Title: GLYMA_09G137200 (tripeptidyl-peptidase II) in Glycine max

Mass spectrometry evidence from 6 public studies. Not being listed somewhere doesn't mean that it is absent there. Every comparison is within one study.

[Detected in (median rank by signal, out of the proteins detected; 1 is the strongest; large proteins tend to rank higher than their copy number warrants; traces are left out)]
• seed  no. 790 of 3500 (1 study)
• alternative protein food  no. 980 of 4300 (1 study)
• root  no. 1200 of 5500 (1 study)
• radicle  no. 1100 of 3100 (1 study)
• tofu  no. 920 of 1300 (1 study)
• leaf  no. 3700 of 7200 (1 study)